Title: ABC-type glutathione-S-conjugate transporter (ABCC2), Sus scrofa

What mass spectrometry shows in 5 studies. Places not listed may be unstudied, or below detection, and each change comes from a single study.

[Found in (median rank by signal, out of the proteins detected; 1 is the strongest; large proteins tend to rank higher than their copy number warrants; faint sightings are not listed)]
  blood plasma — #400 of 1000 (1 study)
  kidney — #870 of 3300 (1 study)
  liver — #1400 of 3700 (2 studies, 990 to 1800)
  jejunum — #2000 of 3500 (1 study)